Homo sapiens PHRF1 (PHD and RING finger domain-containing protein 1) (entries 1 to 213 of 427)

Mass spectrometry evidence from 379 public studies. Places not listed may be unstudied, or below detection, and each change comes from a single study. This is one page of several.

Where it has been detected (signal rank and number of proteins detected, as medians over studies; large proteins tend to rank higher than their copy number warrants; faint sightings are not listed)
brown adipocytes	rank 210 of 3100 (1 study)
skeletal muscle fibers	rank 1100 of 3200 (1 study)
NCI-H929 cells	rank 1800 of 8500 (1 study)
iPSC-derived retinal pigment epithelium	rank 1800 of 7600 (1 study)
iPSC-derived macrophages	rank 2000 of 9100 (1 study)
DKFZ-BT40 cells	rank 1600 of 5600 (1 study)
H9 embryonic stem cells	rank 1500 of 4600 (1 study)
RS4;11 cells	rank 1700 of 5800 (1 study)
JJN-3 cells	rank 2200 of 8400 (1 study)
MAST109 cells	rank 2300 of 8700 (1 study)
Mast97 cells	rank 2300 of 8700 (1 study)
DKFZ-BT66 cells	rank 1900 of 5700 (1 study)
KCNR cells	rank 2500 of 8700 (1 study)
T-REx-293 cells	rank 2500 of 8900 (1 study)
1321N1 cells	rank 2800 of 11000 (1 study)
skeletal muscle	rank 2000 of 5100 (1 study)
cancer cell lines	rank 2300 of 7300 (1 study)
D283 Med cells	rank 2700 of 9600 (1 study)
MD55A3 cells	rank 2500 of 7700 (1 study)
PL-21 cells	rank 2200 of 5700 (1 study)
OCI-AML2 cells	rank 2300 of 6100 (1 study)
ME-1 cells	rank 2200 of 5800 (1 study)
SKM-1 cells	rank 2300 of 6000 (1 study)
MM6 cells	rank 2300 of 5900 (1 study)
EOL-1 cells	rank 2300 of 5900 (1 study)
OCI-AML3 cells	rank 2300 of 6000 (1 study)
BeWo b30 cells	rank 1800 of 3400 (1 study)
blastocyst	rank 2300 of 5800 (1 study)
KG-1 cells	rank 2400 of 6000 (1 study)
Mono-Mac-6 cells	rank 2400 of 6000 (1 study)
NB4 cells	rank 2400 of 6000 (1 study)
SEM cells	rank 2800 of 8100 (1 study)
PLB-985 cells	rank 2400 of 5900 (1 study)
CD4+CCR6+ T cells	rank 2300 of 5000 (1 study)
CD4+ T cells	rank 2800 of 7700 (2 studies, 2300 to 3400)
ML-2 cells	rank 2500 of 5800 (1 study)
SD-1 cells	rank 2400 of 5700 (1 study)
hESC-derived organoids	rank 2700 of 7200 (1 study)
metastatic pancreatic ductal adenocarcinoma tumor	rank 2700 of 7000 (1 study)
MOLT-4 cells	rank 2500 of 5600 (2 studies, 2200 to 2800)
ovarian tumor	rank 3000 of 8100 (2 studies, 1600 to 4400)
SK-BR-3 cells	rank 2500 of 5700 (2 studies, 1700 to 3300)
22Rv1 cells	rank 2800 of 7000 (2 studies, 1600 to 4000)
UT-7 cells	rank 2600 of 5900 (1 study)
KBM-7 cells	rank 3000 of 7500 (1 study)
SET-2 cells	rank 2700 of 5900 (1 study)
RMG-1 cells	rank 1800 of 2500 (1 study)
aortic smooth muscle cells	rank 2500 of 5300 (1 study)
SIG-M5 cells	rank 2700 of 5800 (1 study)
MM.1S cells	rank 2900 of 6800 (5 studies, 2300 to 3400)
OCI-AML5 cells	rank 2700 of 5900 (1 study)
HaCaT cells (Homo sapiens with Human alphaherpesvirus 1)	rank 2700 of 5800 (1 study)
SH-SY5Y cells	rank 3300 of 8400 (9 studies, middle half 2000 to 4400)
HEL92.1.7 cells	rank 2700 of 5800 (1 study)
HCCLM3 cells	rank 2700 of 5800 (1 study)
SK-MEL-28 cells	rank 3700 of 11000 (1 study)
Hep3B2.1-7 cells	rank 2900 of 6600 (1 study)
SU.86.86 cells	rank 3200 of 7900 (1 study)
HFF-1 cells (Homo sapiens with Human betaherpesvirus 5)	rank 2600 of 5100 (1 study)
U2OS cells	rank 3200 of 7600 (5 studies, 2500 to 4900)
Panc-1 cells	rank 3000 of 6600 (5 studies, 2900 to 4500)
MDA-MB-468 cells	rank 3300 of 8200 (2 studies, 3100 to 3500)
A549 cells (Homo sapiens with Influenza A virus)	rank 3400 of 8600 (1 study)
KG-1a cells	rank 2800 of 6000 (1 study)
lymphoma cell lines	rank 3500 of 9100 (1 study)
Kasumi-1 cells	rank 2600 of 5000 (2 studies)
ARPE-19 cells	rank 3400 of 8300 (1 study)
kidney tubular epithelial cells	rank 3600 of 9200 (1 study)
RC-K8 cells	rank 3300 of 7800 (1 study)
CD8+ CAR-T cells	rank 3000 of 6400 (1 study)
VL-17A cells	rank 2900 of 6100 (1 study)
U937 cells	rank 2600 of 4900 (3 studies, 2300 to 2800)
HL-60 cells	rank 2900 of 5700 (1 study)
Flp-In T-REx 293 cells	rank 3500 of 8300 (1 study)
RCC4 cells	rank 3000 of 6300 (1 study)
SK-N-SH cells (Homo sapiens with Severe acute respiratory syndrome coronavirus 2)	rank 2600 of 4600 (1 study)
granulosa cells	rank 2900 of 5700 (1 study)
pericytes (Homo sapiens with Severe acute respiratory syndrome coronavirus 2)	rank 3100 of 6500 (1 study)
peripheral blood mononuclear cells	rank 3000 of 5900 (3 studies, 2800 to 3700)
embryonic stem cells	rank 3500 of 8000 (4 studies, 2300 to 4500)
AC16 cells (Homo sapiens with Severe acute respiratory syndrome coronavirus 2)	rank 2600 of 4400 (1 study)
143B cells	rank 2700 of 4500 (1 study)
TIG-3 cells	rank 3300 of 6700 (1 study)
valve interstitial cells	rank 3500 of 7600 (1 study)
pericytes (Homo sapiens with Human immunodeficiency virus 1 with Severe acute respiratory syndrome coronavirus 2)	rank 3300 of 6500 (1 study)
prostate cancer cells	rank 3700 of 8400 (2 studies, 3700 to 3800)
SUM159PT cells	rank 3300 of 6400 (3 studies, 3100 to 4000)
Hs 578T cells	rank 3100 of 5600 (2 studies, 2200 to 4000)
T cells	rank 3000 of 5400 (1 study)
H460 cells	rank 3300 of 6500 (1 study)
HaCaT cells	rank 3800 of 8400 (3 studies, 2700 to 4600)
CD4+ CAR-T cells	rank 3000 of 5100 (1 study)
OCI-Ly1 cells	rank 3700 of 7900 (1 study)
EA.hy926 cells	rank 3700 of 7900 (2 studies, 3200 to 4200)
HCT116 cells	rank 3400 of 6700 (15 studies, middle half 3200 to 4100)
glioma stem cells	rank 3900 of 8500 (2 studies, 3500 to 4200)
N/TERT-1 keratinocytes	rank 3500 of 6900 (1 study)
lung	rank 4200 of 9800 (2 studies, 3400 to 4900)
Huh7 cells	rank 3600 of 7400 (5 studies, 2100 to 4700)
NALM-6 cells	rank 3800 of 8100 (1 study)
K029A cells	rank 3400 of 6600 (1 study)
stem cell-derived islets	rank 2900 of 4700 (1 study)
iPSC-derived microglia	rank 3400 of 6500 (1 study)
SK-OV-3 cells	rank 2700 of 3900 (1 study)
memory T cells	rank 3200 of 5500 (1 study)
THP-1 macrophages	rank 3200 of 5600 (3 studies, 2700 to 4600)
MOLM-13 cells	rank 3700 of 7600 (2 studies, 2600 to 4900)
iPSC-derived neurons	rank 3900 of 8100 (3 studies, 3700 to 5000)
Jurkat cells	rank 3800 of 7500 (7 studies, 2000 to 4900)
colorectal adenoma	rank 3200 of 5200 (2 studies, 2900 to 3400)
gastric cancer cell lines	rank 3800 of 7500 (1 study)
THP-1 cells	rank 3400 of 6100 (8 studies, middle half 3000 to 3500)
breast tumor	rank 3000 of 4700 (2 studies, 2900 to 3100)
giant cell tumor of bone cells	rank 3700 of 7000 (1 study)
dermal fibroblasts	rank 3500 of 6100 (2 studies, 3400 to 3500)
SNU-423 cells	rank 3600 of 6600 (1 study)
LS180 cells	rank 4700 of 11000 (1 study)
LNCaP cells	rank 3900 of 7700 (2 studies, 3500 to 4300)
lentoid bodies	rank 4200 of 8700 (1 study)
pancreatic cancer cells	rank 3800 of 7000 (2 studies, 3300 to 4200)
K562 cells	rank 3800 of 7400 (10 studies, middle half 3400 to 4600)
A549-ACE2 cells	rank 3600 of 6300 (1 study)
SW480 cells	rank 3800 of 6900 (5 studies, 3200 to 5900)
cerebral organoids	rank 3700 of 6800 (2 studies, 2800 to 4700)
HFFF-TERT fibroblasts (Homo sapiens with human cytomegalovirus)	rank 3900 of 7300 (1 study)
iPSC-derived cardiomyocytes	rank 4300 of 8800 (2 studies, 4000 to 4600)
medulloblastoma tumor	rank 4200 of 8300 (1 study)
KM12 cells	rank 3800 of 6700 (1 study)
HT-1080 cells	rank 4200 of 8500 (2 studies, 4000 to 4500)
HFF-1 cells	rank 3900 of 7200 (2 studies, 2800 to 5000)
HCT-15 cells	rank 3500 of 5900 (2 studies, 3300 to 3800)
fibroblasts (Homo sapiens with Human betaherpesvirus 5)	rank 3800 of 6900 (1 study)
trophectoderm-like cells	rank 4300 of 8600 (1 study)
RKO cells	rank 4000 of 7300 (3 studies, 3800 to 4800)
KYSE-270 cells	rank 4200 of 8300 (1 study)
A549-ACE2 cells (Homo sapiens with Severe acute respiratory syndrome coronavirus 2)	rank 3500 of 5500 (2 studies, 3200 to 3700)
HT-29 cells	rank 4400 of 9100 (3 studies, 2600 to 4800)
MCF7 cells	rank 4200 of 8100 (6 studies, 1700 to 5600)
brain	rank 3700 of 6300 (1 study)
choroid plexus organoids	rank 3700 of 6300 (1 study)
HAP1 cells	rank 4000 of 7200 (8 studies, middle half 3900 to 4200)
A431 cells	rank 4200 of 8000 (2 studies, 3200 to 5200)
A549 cells	rank 4000 of 7300 (16 studies, middle half 3600 to 4300)
HepG2 cells	rank 4000 of 7300 (9 studies, middle half 3600 to 4500)
OPM-2 cells	rank 4200 of 8100 (1 study)
SK-N-BE(2) cells	rank 3500 of 5600 (1 study)
osteoblasts	rank 4000 of 7100 (1 study)
fibroblasts	rank 4000 of 7300 (3 studies, 3600 to 4100)
breast	rank 3600 of 5900 (1 study)
MDA-MB-231-LM2 cells	rank 3500 of 5600 (1 study)
T24 cells	rank 4200 of 7700 (2 studies, 3900 to 4400)
pericytes	rank 3800 of 6500 (1 study)
Merkel cell carcinoma xenograft tumor (Homo sapiens with Mus musculus)	rank 4900 of 11000 (1 study)
A375 cells	rank 4300 of 8000 (4 studies, 2800 to 5800)
induced pluripotent stem cells	rank 4200 of 7800 (9 studies, middle half 3700 to 5100)
HEK293 cells	rank 4100 of 7200 (19 studies, middle half 3100 to 4500)
MCF10A cells	rank 4000 of 6800 (4 studies, 2700 to 5500)
pancreatic neuroendocrine neoplasm	rank 4000 of 7000 (1 study)
cultured adipocytes	rank 3700 of 6000 (1 study)
SW620 cells	rank 4000 of 6800 (3 studies, 3400 to 5100)
QBI-293 cells	rank 4000 of 7000 (1 study)
fibroblasts (Homo sapiens with Murine respirovirus)	rank 4100 of 7300 (1 study)
foreskin fibroblasts	rank 4600 of 9000 (1 study)
medulloblastoma	rank 4200 of 7700 (2 studies, 4100 to 4400)
MDA-MB-231 cells	rank 4100 of 7100 (8 studies, middle half 3400 to 4700)
SK-MEL-147 cells	rank 4300 of 8000 (1 study)
DLD-1 cells	rank 4600 of 8900 (3 studies, 3600 to 5200)
LP-1 cells	rank 4400 of 8100 (1 study)
osteosarcoma cells	rank 4100 of 7100 (1 study)
bone marrow mesenchymal stem cells	rank 4100 of 7100 (1 study)
BLM cells	rank 4300 of 7700 (1 study)
MFM223 and MDA-MB-231 cells	rank 4100 of 6900 (1 study)
Huh7 cells (Homo sapiens with MERS coronavirus)	rank 4100 of 6900 (1 study)
HEK293T cells	rank 4300 of 7600 (13 studies, middle half 3000 to 5100)
tumor	rank 3900 of 6200 (1 study)
OV231 cells	rank 4200 of 7200 (1 study)
CD34+ hematopoietic stem/progenitor cells	rank 4200 of 7000 (1 study)
colorectal tumor	rank 4500 of 8000 (2 studies, 3400 to 5600)
pancreas	rank 3900 of 6200 (1 study)
U-87 MG cells	rank 4500 of 7900 (2 studies, 3800 to 5100)
NCI-H660 cells	rank 4900 of 9500 (1 study)
TT cells	rank 4500 of 8100 (1 study)
endothelial colony forming cells	rank 4600 of 8300 (1 study)
kidney	rank 4100 of 6400 (1 study)
PC-3 cells	rank 4400 of 7500 (4 studies, 4000 to 5100)
AML cells	rank 4000 of 6300 (2 studies, 3900 to 4200)
A549 cells (Homo sapiens with Human adenovirus C serotype 5)	rank 3800 of 5600 (1 study)
EBC-1 cells	rank 4300 of 7100 (1 study)
A2780 cells	rank 4400 of 7600 (2 studies, 4200 to 4700)
low-grade serous ovarian carcinoma cell lines	rank 3800 of 5500 (1 study)
naive T cells	rank 3800 of 5400 (1 study)
kidney endothelial cells	rank 4700 of 8500 (1 study)
A549 cells (Homo sapiens with Simian adenovirus Y25 with Severe acute respiratory syndrome coronavirus 2)	rank 4100 of 6400 (1 study)
SK-N-BE(2) cells (Homo sapiens with Human alphaherpesvirus 3)	rank 3800 of 5600 (1 study)
peripheral blood leukemia cells	rank 3900 of 5800 (1 study)
induced neurons	rank 4500 of 7600 (3 studies, 3400 to 5900)
NCI-H292 cells	rank 4000 of 6000 (1 study)
HMC3 cells	rank 4600 of 8100 (2 studies, 4600 to 4700)
iPSC-derived neural cells	rank 4700 of 8300 (1 study)
EGI-1 cells	rank 3900 of 5800 (1 study)
KM12C cells	rank 4300 of 6800 (1 study)
BJ-5ta cells	rank 4200 of 6400 (1 study)
pluripotent stem cells	rank 3900 of 5600 (1 study)
MIA PaCa-2 cells	rank 4200 of 6500 (4 studies, 4000 to 4600)
cultured breast cell line	rank 4400 of 6900 (1 study)
cholangiocytes	rank 4500 of 7500 (1 study)
BT-20 cells	rank 4700 of 8100 (1 study)
LS174T cells	rank 4100 of 6000 (1 study)
head and neck squamous cell carcinoma tumor	rank 5100 of 9200 (1 study)
Calu-3 cells	rank 4600 of 7400 (2 studies, 4500 to 4600)
lung endothelial cells	rank 4900 of 8500 (1 study)
mesenchymal stem cells	rank 4400 of 6900 (2 studies, 3600 to 5200)
embryoid bodies	rank 5200 of 9500 (1 study)